**Protein RER1 (Rer1) in Mus musculus (entries 1 to 169 of 338)**

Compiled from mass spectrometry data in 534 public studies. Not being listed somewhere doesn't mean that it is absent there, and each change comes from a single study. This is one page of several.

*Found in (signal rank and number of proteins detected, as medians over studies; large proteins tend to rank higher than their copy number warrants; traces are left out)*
dorsal root ganglion: rank 560 of 7900 (3 studies, 520 to 700)
cardiac outflow tract: rank 600 of 6200 (1 study)
spinal cord macrophages: rank 740 of 8400 (1 study)
cultured microglia: rank 700 of 7000 (1 study)
calvarial osteoblasts: rank 610 of 4800 (1 study)
liver-recruited macrophages: rank 630 of 4600 (1 study)
proximal colon: rank 710 of 5900 (1 study)
Paneth cells (Mus musculus with Salmonella enterica): rank 670 of 4600 (1 study)
Paneth cells: rank 670 of 4600 (1 study)
blood myeloid cells: rank 780 of 6000 (1 study)
distal colon: rank 790 of 6000 (1 study)
prostate: rank 570 of 3100 (2 studies, 540 to 600)
intestinal epithelial cells: rank 880 of 7300 (1 study)
superior mesenteric artery: rank 540 of 2400 (1 study)
peritoneal macrophages: rank 910 of 6800 (1 study)
cancer-associated fibroblasts: rank 820 of 5500 (1 study)
bone marrow inflammatory monocytes: rank 910 of 6700 (1 study)
splenic red pulp macrophages: rank 930 of 6400 (1 study)
gastric epithelial cells: rank 780 of 4400 (1 study)
hepatoma cells: rank 1100 of 8600 (1 study)
gonadal white adipocytes: rank 1100 of 7600 (1 study)
ileum: rank 780 of 3800 (2 studies, 680 to 880)
Neuro-2a cells: rank 1100 of 6900 (3 studies, 470 to 1400)
brain endothelial cells: rank 1000 of 5500 (3 studies, 930 to 1100)
primary neurons: rank 1300 of 9200 (1 study)
adipose tissue: rank 1100 of 6500 (1 study)
γδT17 cells: rank 1100 of 6100 (1 study)
IMG microglial cells: rank 1300 of 7700 (2 studies, 1100 to 1400)
hepatocytes: rank 910 of 3900 (5 studies, 450 to 2100)
hematopoietic progenitor cells: rank 1200 of 6600 (1 study)
paw skin: rank 1300 of 6900 (2 studies, 1100 to 1500)
Th2 cells: rank 1300 of 7200 (2 studies, 1300 to 1400)
intestine: rank 1200 of 6000 (4 studies, 800 to 1600)
small intestine epithelium: rank 1000 of 4200 (2 studies, 830 to 1300)
embryonic fibroblasts: rank 1300 of 6400 (20 studies, middle half 1100 to 1800)
hippocampal neurons: rank 1400 of 7300 (2 studies, 920 to 1900)
BV-2 cells: rank 1300 of 6200 (3 studies, 1200 to 2900)
kidney tubules: rank 1300 of 6100 (2 studies, 1100 to 1500)
T cells: rank 1300 of 6100 (3 studies, 1200 to 2000)
thoracic aorta: rank 1500 of 7900 (1 study)
round spermatids: rank 1400 of 6100 (2 studies, 990 to 1800)
stomach: rank 1600 of 7700 (3 studies, 1200 to 1800)
pancreas: rank 940 of 2700 (5 studies, 310 to 1300)
pancreatic islets: rank 1300 of 5500 (7 studies, 450 to 2300)
subcutaneous adipose tissue: rank 1700 of 8700 (1 study)
quadriceps muscle: rank 1200 of 4700 (2 studies, 590 to 1900)
visceral adipose tissue: rank 1700 of 8700 (1 study)
large intestine: rank 1600 of 7300 (1 study)
MEF cells: rank 1300 of 5100 (1 study)
Hoxb8-derived macrophages: rank 1400 of 5100 (2 studies, 900 to 1800)
cone photoreceptors: rank 640 of 1100 (1 study)
cerebellum: rank 1600 of 6600 (5 studies, 1400 to 3200)
pericytes: rank 1400 of 5000 (1 study)
thymus: rank 1800 of 7800 (3 studies, 1600 to 4700)
oocytes and preimplantation embryos: rank 1000 of 2600 (1 study)
J774A.1 cells: rank 1600 of 5900 (1 study)
natural killer cells: rank 1400 of 4600 (2 studies, 860 to 1900)
Hepa 1-6 cells: rank 1600 of 6100 (2 studies, 940 to 2200)
podocytes: rank 1200 of 3500 (1 study)
C2C12 cells: rank 1600 of 6100 (2 studies, 1000 to 2200)
retina: rank 1400 of 4500 (10 studies, middle half 1100 to 1600)
colon epithelial cells: rank 1400 of 4700 (5 studies, 770 to 3400)
marginal zone B cells: rank 1500 of 4900 (1 study)
CD8+ T cells: rank 1700 of 6600 (11 studies, middle half 1200 to 2300)
splenic marginal zone B cells: rank 1500 of 4900 (1 study)
alveolar macrophages: rank 1300 of 4000 (1 study)
GT1-7 cells: rank 1300 of 3700 (1 study)
kidney: rank 1500 of 5100 (23 studies, middle half 1200 to 1900)
bone marrow-derived macrophages: rank 1700 of 6100 (9 studies, middle half 1200 to 2200)
blood basophils: rank 1300 of 3700 (1 study)
lung: rank 1600 of 6000 (16 studies, middle half 1400 to 2100)
MIN6 cells: rank 1600 of 5600 (2 studies)
EpH4 cells: rank 920 of 1800 (1 study)
bone marrow-derived dendritic cells: rank 1200 of 2900 (2 studies, 940 to 1400)
spleen: rank 1800 of 6600 (11 studies, middle half 1500 to 2200)
forebrain excitatory neurons: rank 1500 of 4700 (1 study)
granulosa cells: rank 1300 of 3200 (1 study)
KP-1 cells: rank 1300 of 3600 (1 study)
liver: rank 1600 of 4900 (79 studies, middle half 1300 to 2000)
cortical thymic epithelial cells: rank 1200 of 2900 (1 study)
cortical cultures: rank 1500 of 4200 (1 study)
jejunum: rank 1700 of 5400 (3 studies, 1300 to 1800)
AML12 cells: rank 1700 of 5600 (2 studies, 1600 to 1800)
preosteoclasts: rank 1700 of 5600 (1 study)
microglia: rank 1800 of 6100 (8 studies, middle half 1000 to 2300)
lacrimal gland: rank 880 of 1500 (1 study)
lymph node fibroblastic reticular cells: rank 1200 of 2800 (1 study)
pancreatic cancer organoids: rank 1700 of 5100 (1 study)
colon: rank 1600 of 4400 (8 studies, middle half 1300 to 1700)
cortical neurons: rank 1800 of 5800 (4 studies, 920 to 2700)
lung tumor: rank 1800 of 5500 (1 study)
sperm: rank 1500 of 4200 (3 studies, 910 to 2500)
sciatic nerve: rank 1900 of 6700 (4 studies, 1500 to 2700)
MutuDC cells: rank 1900 of 6400 (1 study)
reprogrammed hepatocytes: rank 1500 of 3800 (1 study)
activated T cells: rank 1100 of 2300 (1 study)
tenocytes: rank 1900 of 6200 (1 study)
primary hepatocytes: rank 1700 of 4900 (2 studies, 1200 to 2200)
hypothalamus: rank 2000 of 6700 (4 studies, 1800 to 3100)
KPK cells: rank 1500 of 3700 (1 study)
primary myoblasts: rank 1700 of 5000 (2 studies, 1300 to 2200)
Hoxb8-derived neutrophils: rank 1500 of 3900 (1 study)
submandibular gland: rank 1500 of 3900 (1 study)
muscle stem cells: rank 1900 of 5900 (2 studies, 1800 to 1900)
late 2-cell embryo: rank 1800 of 5200 (2 studies, 1600 to 2000)
BMA3.1A7 cells: rank 1900 of 5500 (1 study)
cortex: rank 2100 of 6700 (1 study)
circle of Willis: rank 1600 of 4000 (1 study)
immortalized bone marrow-derived macrophages: rank 1800 of 5100 (3 studies, 1700 to 2800)
cytotoxic T cells: rank 2100 of 6600 (5 studies, 1500 to 2400)
cortical cultures (Mus musculus with Human alphaherpesvirus 1): rank 1600 of 4100 (1 study)
cerebral cortex: rank 2000 of 5800 (6 studies, 1700 to 3500)
bone marrow: rank 2300 of 7600 (2 studies, 2200 to 2300)
late 1-cell embryo: rank 1900 of 5200 (2 studies, 1600 to 2200)
MII oocytes: rank 1900 of 5200 (2 studies, 1800 to 1900)
pancreatic cancer cells: rank 2200 of 7100 (1 study)
brown adipose tissue: rank 1800 of 4700 (7 studies, 1400 to 2400)
aortic root: rank 1300 of 2400 (1 study)
cortical GFP-negative cells: rank 1700 of 3900 (2 studies, 1500 to 1800)
spleen B cells: rank 2100 of 5900 (2 studies, 1900 to 2200)
small intestine: rank 2100 of 6000 (2 studies, 1400 to 2700)
epididymal white adipose tissue: rank 2100 of 6200 (3 studies, 1100 to 2200)
CD4+ T cells: rank 2300 of 7100 (7 studies, 1000 to 2800)
reticulocytes: rank 1200 of 2000 (1 study)
ovary: rank 2200 of 6900 (2 studies, 1500 to 3000)
spinal cord neural stem cells: rank 2000 of 5400 (1 study)
bone marrow-derived dendritic cells (Mus musculus with Murine coronavirus): rank 1400 of 2600 (1 study)
oocytes: rank 1600 of 3700 (5 studies, 1100 to 2300)
embryonic cerebral cortex: rank 2100 of 6200 (2 studies, 1800 to 2400)
fibroblasts: rank 2200 of 6400 (2 studies, 2000 to 2300)
NCU10K cells: rank 1600 of 3600 (1 study)
bone marrow monocytes: rank 1800 of 4100 (1 study)
neuroblastoma tumor: rank 2500 of 8200 (2 studies, 1900 to 3200)
forebrain: rank 2400 of 7600 (1 study)
spinal cord: rank 1600 of 3500 (3 studies, 1100 to 2300)
heart left ventricle: rank 2000 of 5100 (1 study)
lineage-negative bone marrow cells: rank 1800 of 4000 (1 study)
brainstem: rank 2000 of 5000 (2 studies, 1500 to 2500)
lens: rank 1600 of 3100 (2 studies, 1500 to 1600)
bone marrow neutrophils: rank 1800 of 4100 (2 studies, 1200 to 2500)
neural stem cells: rank 2300 of 6200 (2 studies, 1500 to 3000)
muscle: rank 1700 of 3500 (1 study)
tail tendon: rank 1400 of 2300 (1 study)
LM3 cells: rank 2200 of 5800 (1 study)
tibialis anterior muscle: rank 1600 of 3000 (1 study)
peritoneal mast cells: rank 2000 of 4700 (1 study)
mixed forebrain culture: rank 1700 of 3300 (1 study)
gonadal adipose tissue: rank 2300 of 6400 (1 study)
peritoneal exudate cells: rank 2000 of 4700 (1 study)
colon (Mus musculus with Citrobacter rodentium): rank 2000 of 4700 (1 study)
leukemia stem cells: rank 2300 of 6100 (2 studies, 2100 to 2500)
small cell lung cancer cells: rank 2200 of 5700 (1 study)
Hoxb8 progenitor cells: rank 2000 of 4800 (1 study)
glomerular endothelial cells: rank 1900 of 4000 (1 study)
back skin: rank 1800 of 3600 (1 study)
back skin dermis: rank 1300 of 1900 (1 study)
subcutaneous white adipose tissue: rank 2300 of 6100 (3 studies, 2200 to 2600)
naive CD4+ T cells: rank 1800 of 3800 (2 studies, 1500 to 2200)
bone marrow-derived macrophages (Mus musculus with Mycobacterium avium): rank 1400 of 2100 (1 study)
sublingual gland: rank 1900 of 3900 (1 study)
mesangial cells: rank 1800 of 3500 (1 study)
C2C12 myotubes: rank 1900 of 3800 (3 studies, 990 to 2000)
intestinal organoids: rank 2200 of 5300 (2 studies, 1300 to 3100)
activated splenocytes: rank 2200 of 5000 (1 study)
heart: rank 2000 of 4500 (15 studies, middle half 1600 to 2100)
TtT/GF cells: rank 1400 of 2000 (1 study)
activated B cells: rank 2700 of 7800 (2 studies, 2400 to 3000)
macrophages: rank 2300 of 5500 (2 studies, 1500 to 3000)
AML cells: rank 2300 of 5600 (1 study)